**MAP4K3 – Mitogen-activated protein kinase kinase kinase kinase 3 in Homo sapiens**

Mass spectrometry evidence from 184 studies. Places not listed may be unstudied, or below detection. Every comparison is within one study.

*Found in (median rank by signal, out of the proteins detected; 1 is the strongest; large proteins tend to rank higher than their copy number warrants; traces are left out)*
  A549-ACE2 cells (Homo sapiens with Severe acute respiratory syndrome-related coronavirus): rank 1100 of 5700 (1 study)
  A549-ACE2 cells: rank 1200 of 5700 (1 study)
  A549-ACE2 cells (Homo sapiens with Severe acute respiratory syndrome coronavirus 2): rank 1300 of 5700 (1 study)
  renal proximal tubular epithelial cells (Homo sapiens with BK polyomavirus): rank 2200 of 7500 (1 study)
  renal proximal tubular epithelial cells: rank 2300 of 7500 (1 study)
  embryoid bodies: rank 2700 of 9500 (1 study)
  urothelial cells: rank 2400 of 7500 (1 study)
  urothelial cells (Homo sapiens with BK polyomavirus): rank 2500 of 7500 (1 study)
  cortical organoids: rank 2300 of 6100 (1 study)
  soleus muscle: rank 2300 of 5800 (1 study)
  iPSC-derived midbrain progenitor cells: rank 2500 of 6700 (1 study)
  foreskin fibroblasts: rank 3000 of 9000 (1 study)
  HFFF2 cells: rank 2600 of 6700 (1 study)
  Panc 10.05 cells: rank 2400 of 5500 (1 study)
  prefrontal cortex: rank 3100 of 8500 (1 study)
  K029A cells: rank 2900 of 6600 (1 study)
  MEL202 R625G-DEG cells: rank 3300 of 7900 (1 study)
  naive pluripotent stem cells: rank 2500 of 4300 (1 study)
  cardiac organoids: rank 3200 of 6600 (1 study)
  mesangial cells: rank 3300 of 6800 (1 study)
  cancer cell lines: rank 3400 of 7300 (1 study)
  induced pluripotent stem cells: rank 3500 of 7800 (9 studies, middle half 2700 to 3800)
  kidney tubular epithelial cells: rank 3900 of 9200 (1 study)
  embryonic stem cells: rank 3700 of 8100 (4 studies, 2700 to 5000)
  fibroblasts: rank 3500 of 7000 (2 studies, 2200 to 4700)
  D283 Med cells: rank 4100 of 9600 (1 study)
  HFFF2 cells (Homo sapiens with Human betaherpesvirus 5): rank 3400 of 6800 (1 study)
  white matter: rank 3500 of 6900 (1 study)
  induced neurons: rank 3700 of 7600 (3 studies, 3000 to 4000)
  H9 embryonic stem cells: rank 2900 of 4600 (1 study)
  HCCLM3 cells: rank 3300 of 5800 (1 study)
  VCaP cells: rank 3700 of 7100 (1 study)
  fibroblasts (Homo sapiens with Human betaherpesvirus 5): rank 3700 of 6900 (1 study)
  colon cancer cells: rank 3500 of 6100 (1 study)
  iPSC-derived cortical neurons: rank 3400 of 5500 (2 studies, 2400 to 4300)
  iPSC-derived myoblasts: rank 3500 of 5700 (1 study)
  A549 cells (Homo sapiens with Influenza A virus): rank 4300 of 8800 (2 studies, 3800 to 4800)
  PC-3 cells: rank 4000 of 7500 (3 studies, 3800 to 4500)
  esophagus: rank 3600 of 6000 (1 study)
  brain: rank 3400 of 5100 (1 study)
  SK-MEL-28 cells: rank 4900 of 11000 (1 study)
  mesenchymal stem cells: rank 3800 of 6300 (1 study)
  MCF7 cells: rank 3700 of 6000 (6 studies, 1200 to 5000)
  HepG2 cells: rank 4400 of 8000 (8 studies, middle half 3800 to 5100)
  cultured breast cell line: rank 4100 of 6900 (1 study)
  OE33 cells: rank 3600 of 5500 (1 study)
  iPSC-derived cardiomyocytes: rank 4600 of 8600 (2 studies, 4300 to 4900)
  hippocampus: rank 3600 of 5300 (1 study)
  Calu-3 cells (Homo sapiens with Severe acute respiratory syndrome coronavirus 2): rank 4300 of 7400 (1 study)
  U-87 MG cells: rank 4300 of 7400 (1 study)
  hESC-derived organoids: rank 4300 of 7200 (1 study)
  cerebral cortex: rank 3700 of 5500 (1 study)
  MCF7 and T47D cells: rank 4300 of 7400 (1 study)
  anterior lens capsule: rank 3700 of 5500 (1 study)
  DLD-1 cells: rank 4000 of 6100 (2 studies, 1800 to 6200)
  CA1 region of hippocampus: rank 3700 of 5300 (1 study)
  U2OS cells: rank 4500 of 7700 (6 studies, 4100 to 5900)
  KM12L4a cells: rank 3800 of 5600 (1 study)
  PSN1 cells: rank 4800 of 8900 (1 study)
  lentoid bodies: rank 4800 of 8700 (1 study)
  Huh7 cells: rank 4700 of 8200 (5 studies, 3700 to 5300)
  Hs 578T cells: rank 3800 of 5500 (1 study)
  HEK293 cells: rank 4900 of 8700 (7 studies, 2600 to 6400)
  TIG-3 cells: rank 4300 of 6700 (1 study)
  GAMG cells: rank 4500 of 7400 (1 study)
  iPSC-derived neurons: rank 4400 of 6900 (3 studies, 4100 to 4500)
  SU.86.86 cells: rank 4700 of 7900 (1 study)
  SH-SY5Y cells: rank 5200 of 9400 (4 studies, 3700 to 5500)
  MDA-MB-468 cells: rank 5500 of 11000 (1 study)
  LS180 cells: rank 5600 of 11000 (1 study)
  SKOV3-IP1 cells: rank 4300 of 6300 (1 study)
  A549 cells: rank 4800 of 8000 (10 studies, middle half 4700 to 5100)
  MD55A3 cells: rank 4700 of 7700 (1 study)
  NB1 cells: rank 4900 of 8300 (2 studies, 3900 to 5900)
  colorectal cancer organoids: rank 4300 of 6200 (1 study)
  pancreatic tumor: rank 4800 of 7600 (1 study)
  RKO cells: rank 4700 of 7400 (1 study)
  1321N1 cells: rank 5700 of 11000 (1 study)
  HT-29 cells: rank 5100 of 8600 (2 studies, 3600 to 6500)
  fibroblasts (Homo sapiens with Murine respirovirus): rank 4700 of 7300 (1 study)
  HAP1 cells: rank 4700 of 7400 (6 studies, 3300 to 5800)
  cerebral organoids: rank 4800 of 7800 (1 study)
  HMC3 cells: rank 5000 of 8100 (2 studies, 4500 to 5500)
  GP2d cells: rank 4600 of 6700 (1 study)
  Merkel cell carcinoma xenograft tumor (Homo sapiens with Mus musculus): rank 5800 of 11000 (1 study)
  Huh7 cells (Homo sapiens with MERS coronavirus): rank 4600 of 6900 (1 study)
  Flp-In T-REx 293 cells: rank 5100 of 8300 (1 study)
  hTERT RPE-1 cells: rank 5000 of 7800 (2 studies, 4900 to 5000)
  MelJuSo cells: rank 4600 of 6700 (1 study)
  BT-549 cells: rank 4900 of 7500 (1 study)
  Ishikawa cells: rank 4700 of 6800 (1 study)
  HEK293T cells: rank 5100 of 8100 (5 studies, 340 to 6700)
  LM2 cells: rank 4900 of 7400 (1 study)
  TT cells: rank 5100 of 8100 (1 study)
  valve interstitial cells: rank 5000 of 7600 (1 study)
  MDA-MB-231 cells: rank 5500 of 9300 (3 studies, 4700 to 6300)
  SUM159PT cells: rank 4900 of 7200 (1 study)
  A375 cells: rank 5500 of 9000 (1 study)
  OV81.2 cells: rank 4900 of 7200 (1 study)
  LS1034 cells: rank 5100 of 7900 (1 study)
  HCT116 cells: rank 4900 of 7200 (7 studies, 2900 to 5400)
  A-498 cells: rank 5000 of 7400 (1 study)
  HFFF-TERT fibroblasts (Homo sapiens with human cytomegalovirus): rank 5000 of 7300 (1 study)
  SNU-C5 cells (Homo sapiens with Escherichia coli): rank 5600 of 9100 (1 study)
  DAOY cells: rank 4900 of 7000 (1 study)
  iPSC-derived astrocytes (Homo sapiens with JC polyomavirus): rank 5100 of 7600 (1 study)
  SW480 cells: rank 5300 of 7900 (1 study)
  HT-1080 cells: rank 5500 of 8500 (2 studies, 5000 to 6000)
  SNU-C5 cells: rank 5300 of 8000 (1 study)
  HaCaT cells: rank 5500 of 8400 (1 study)
  SW620 cells: rank 5400 of 7900 (1 study)
  PANC-1 cells: rank 5400 of 7800 (3 studies, 4300 to 5400)
  trophectoderm-like cells: rank 5700 of 8600 (1 study)
  COR-L24 cells: rank 5600 of 8500 (1 study)
  BT-20 cells: rank 5500 of 8100 (1 study)
  SEM cells: rank 5600 of 8100 (1 study)
  iPSC-derived neural cells: rank 5700 of 8300 (1 study)
  T-REx-293 cells: rank 6100 of 8900 (1 study)
  NCI-H660 cells: rank 6500 of 9500 (1 study)

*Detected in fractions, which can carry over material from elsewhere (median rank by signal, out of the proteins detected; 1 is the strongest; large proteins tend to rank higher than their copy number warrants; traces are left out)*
  HEK293T cells, microsomes: rank 280 of 6400 (1 study)
  angular gyrus, sarkosyl-insoluble fraction: rank 1800 of 7500 (1 study)

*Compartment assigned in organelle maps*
  cytosol: NCI-H2009 cells

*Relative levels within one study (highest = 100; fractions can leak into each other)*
  pleura cancer cell lines 100, thyroid cancer cells 51, biliary tract cancer cell lines 42, kidney cancer cell lines 41, down to haematopoietic and lymphoid cancer cell lines 22
  CAL-51 cells 100, HCC1419 cells 70, MDA-MB-157 cells 66, MCF7 cells 66, down to T47D cells 47
  HLE cells 100, PLC/PRF/5 cells 59, HepG2 cells 48, SNU-182 cells 47, down to SNU-387 cells 16
  Panc 10.05 cells 100, HPAC cells 23, PANC-1 cells 18, AsPC-1 cells 17, down to SW1990 cells 5
  HLE cells 100, PLC/PRF/5 cells 59, HepG2 cells 48, SNU-182 cells 47, down to SNU-387 cells 15
  fractions of HEK293T cells: microsomes 100, whole 80, REEP5-positive ER membrane vesicles 21
  fractions of HEK293T cells: microsomes 100, whole 74, SEC61b-positive ER membrane vesicles 5

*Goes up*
  TNFa-mix vs untreated — human Caco-2 cells — quantified only in TNFa-mix (n=6)
  gefitinib-resistant HCC827/GR vs parental HCC827 — human HCC827 lung adenocarcinoma cells — 2.1-fold (n=3)
  iPSC 201B7 vs parental dermal fibroblasts — human induced pluripotent stem cells 201B7 vs human dermal fibroblasts HDF1388 in culture — 2.4-fold (n=3)
  ONECUT2 induction with doxycycline vs uninduced — human NCI-H510 small cell lung cancer cells with doxycycline-inducible ONECUT2 — 3.7-fold (n=4)
  PC3 prostate cancer cells vs benign RWPE-1 cells, both in MEM — human PC3 prostate cancer cells vs human RWPE-1 benign prostate epithelial cells — 2.6-fold (n=3)
  compound T (48 h) vs DMSO — human PC3 cells — 1.6-fold (n=3)
  day 8 vs day 0 of neuronal induction, 2D culture — human ReNcell neural stem cells differentiated into neurons — 1.3-fold (n=2)
  acidic pH 6.4 vs pH 7.4, both in hypoxia — human SW1222 colorectal cancer cells — 1.5-fold (n=3)

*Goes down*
  RTCB knockout vs non-targeting control, both pre-treated with interferon alpha — human A549 lung adenocarcinoma cells pre-treated with interferon alpha — 1.8-fold (n=4)
  triple-negative breast tumor vs matched adjacent non-tumor tissue — surgically resected breast tissue from patients with triple-negative breast cancer — 6.1-fold (n=9)
  cortical organoids (BrainPhys medium) vs undifferentiated iPSCs — 10-week cortical organoids differentiated from human induced pluripotent stem cells vs human induced pluripotent stem cells (UCLiOO017-A-1 line) — 3.4-fold (n=3)
  120 days of differentiation vs undifferentiated stem cells — human neocortex-derived neuroepithelial stem cell cultures — 3.4-fold (n=2)
  embryoid bodies vs iPSCs — embryoid bodies differentiated from human hi12 iPSCs vs human hi12 induced pluripotent stem cells — 1.5-fold (n=3)
  narciclasine (24 h) vs DMSO — human HMC3 microglial cells — 1.7-fold (n=3)
  DMAG-17 (3 days) vs untreated — proliferative early-passage human IMR90 lung fibroblasts — 3.1-fold (n=3)
  induced hepatocytes vs iPSCs, both control — induced hepatocytes differentiated from human iPSCs in culture vs human induced pluripotent stem cells — 2-fold (n=5)
  day 1 vs day 0 of neuronal differentiation — H9 human embryonic stem cells differentiating into induced neurons by NGN2 induction — 1.4-fold (n=2)
  day 2 vs day 0 of neuronal differentiation — H9 human embryonic stem cells differentiating into induced neurons by NGN2 induction — 2-fold (n=2)
  day 4 vs day 0 of neuronal differentiation — H9 human embryonic stem cells differentiating into induced neurons by NGN2 induction — 2.4-fold (n=2)
  day 6 vs day 0 of neuronal differentiation — H9 human embryonic stem cells differentiating into induced neurons by NGN2 induction — 2.5-fold (n=2); this study has 3 more such comparisons
  day 7 of neuronal induction vs undifferentiated iPSCs — human iPSC-derived cells carrying doxycycline-inducible NGN2, cultured feeder-free — 1.8-fold (n=3)
  day 14 of neuronal induction vs undifferentiated iPSCs — human iPSC-derived cells carrying doxycycline-inducible NGN2, cultured feeder-free — 1.7-fold (n=3)
  day 60 vs day 5 of maturation, wild type — human iPSC-derived cardiomyocytes — 3.1-fold (n=3)
  day 3 of neuronal differentiation vs undifferentiated iPSCs — human KOLF2.1J iPSCs differentiated into neurons in culture — 1.7-fold (n=5)
  day 7 of neuronal differentiation vs undifferentiated iPSCs — human KOLF2.1J iPSCs differentiated into neurons in culture — 3-fold (n=5)
  day 10 of neuronal differentiation vs undifferentiated iPSCs — human KOLF2.1J iPSCs differentiated into neurons in culture — 1.9-fold (n=5)
  day 14 of neuronal differentiation vs undifferentiated iPSCs — human KOLF2.1J iPSCs differentiated into neurons in culture — 2-fold (n=5); this study has 2 more such comparisons
  day 5 vs day 0 of doxycycline-induced NGN3 differentiation — human NGN3-inducible iPSC-derived neurons (NGN3m line) differentiated in culture — quantified only in Day 0 (n=3)
  day 4 of differentiation vs day 0 iPSCs — human Ff-I01 iPSCs differentiated into hepatocyte-like cells in 2D culture — 1.7-fold (n=2)
  day 7 of differentiation vs day 0 iPSCs — human Ff-I01 iPSCs differentiated into hepatocyte-like cells in 2D culture — 2.1-fold (n=3)
  day 9 of differentiation vs day 0 iPSCs — human Ff-I01 iPSCs differentiated into hepatocyte-like cells in 2D culture — 1.8-fold (n=3)
  day 11 of differentiation vs day 0 iPSCs — human Ff-I01 iPSCs differentiated into hepatocyte-like cells in 2D culture — 1.3-fold (n=3); this study has 2 more such comparisons
  chronic BRAF-inhibitor resistant vs parental, both DMSO-treated — human K029A melanoma cells — 1.9-fold (n=3)
  long-term estrogen deprivation vs parental regular medium — human MCF7 breast cancer cells — 1.5-fold (n=3)
  ALKAL2 with lorlatinib vs ALKAL2 alone, 24 h — human NB1 neuroblastoma cells — 1.4-fold (n=2)
  RMC-7977 (168 h) vs DMSO — human PANC-1 pancreatic cancer cells — 1.5-fold (n=3)
  JWJ-01-306 (5 days) vs DMSO — human pancreatic ductal adenocarcinoma cells — 1.6-fold (n=3)
  5 uM brequinar (24 h) vs DMSO — human PaTu-8988T pancreatic cancer cells — 1.6-fold (n=3)

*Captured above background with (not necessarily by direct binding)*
  XO44 probe pull-down vs no-probe control — XO44 probe pull-downs from human HEK293T cells — quantified only in Probe only (n=2)
  XO44 probe vs no probe — XO44 kinase-probe pull-downs from human HEK293T cells — quantified only in probe only (n=2)
  EPHA2-BirA*-FLAG BioID vs YFP-BirA*-FLAG control — streptavidin pull-downs from human HEK293 T-REx cells expressing BirA*-FLAG fusions, induced with tetracycline and treated with biotin — quantified only in EPHA2 BioID (n=3)
  1 µM XO44 probe vs no probe (DMSO only) — XO44 probe pull-downs from human MV4-11 cells — quantified only in Probe only (n=2)

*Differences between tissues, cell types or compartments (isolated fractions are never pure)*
  nucleus vs cytosol — human neural stem cells — 1.5-fold higher (n=4)

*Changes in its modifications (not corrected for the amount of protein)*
  S280 phosphorylation (Q8IVH8): 10% serum (10 min) vs untreated — human ML-1 cells — 2.6-fold lower (n=4)
  S329 phosphorylation (Q8IVH8): hypoxia and glucose deprivation vs normoxia and glucose-replete — human 5637 bladder cancer cells — 2.3-fold higher (n=3)
  S329 phosphorylation (Q8IVH8): 10% serum (10 min) vs untreated — human cardiac myocytes (HCM) in culture — 2-fold higher (n=4)
  S329 phosphorylation (Q8IVH8): Salmonella infection (30 min) vs uninfected — human HCT116 cells — 3.3-fold higher (n=3)
  S329 phosphorylation (Q8IVH8): Salmonella infection (2 h) vs uninfected — human HCT116 cells — 1.9-fold higher (n=3)
  S329 phosphorylation (Q8IVH8): Salmonella infection for 2 h vs 30 min — human HCT116 cells — 1.7-fold lower (n=3)
  S329 phosphorylation (Q8IVH8): 10% serum (10 min) vs untreated — human HepG2 cells — 1.9-fold higher (n=4)
  S329 phosphorylation (Q8IVH8): lapatinib (24 h) vs DMSO — human OE19 oesophageal adenocarcinoma cells — 1.6-fold higher (n=3)
  S329 phosphorylation (Q8IVH8): 2 µM rosiglitazone vs solvent control — differentiated human SGBS adipocytes at day 12 — 2.9-fold lower (n=4)
  S398 phosphorylation (Q8IVH8): DYRK1A(WT)-SFB overexpression vs parental — human RPE-1 retinal pigment epithelial cells — 1.5-fold higher (n=4)
  S398 phosphorylation (Q8IVH8): 1Ins analog (10 nM, 15 min) vs unstimulated — human SH-SY5Y neuroblastoma cells, serum-starved for 4 h — 1.6-fold lower (n=6)
  S661 phosphorylation (Q8IVH8): 30 min anti-IgM stimulation vs unstimulated, both with DMSO solvent — human BL-2 Burkitt lymphoma cells — 5.4-fold higher (n=2)
  S663 phosphorylation (Q8IVH8): vvDD-IL2 vaccinia virus infection vs mock — human PANC-1 pancreatic carcinoma cells — 3.3-fold higher (n=4)
  T458 phosphorylation (Q8IVH8): 10% serum (10 min) vs untreated — human cardiac myocytes (HCM) in culture — 4.1-fold higher (n=4)